## CTHT_0014900 (Putative oxysterol-binding protein), Chaetomium thermophilum

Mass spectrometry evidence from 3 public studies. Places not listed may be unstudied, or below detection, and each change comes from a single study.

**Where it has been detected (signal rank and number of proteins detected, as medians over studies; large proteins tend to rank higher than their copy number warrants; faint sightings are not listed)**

mycelium | #700 of 3700 (1 study)
cultured cells | #2200 of 5000 (1 study)

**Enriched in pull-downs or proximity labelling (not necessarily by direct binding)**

ribosome-pellet fraction of anti-FLAG pull-downs from Chaetomium thermophilum membranes | SND3-TwinStrep/CCDC47-FLAG pull-down vs wild-type control pull-down, both in the ribosome-pellet fraction | quantified only in SND3/CCDC47 pellet (n=4)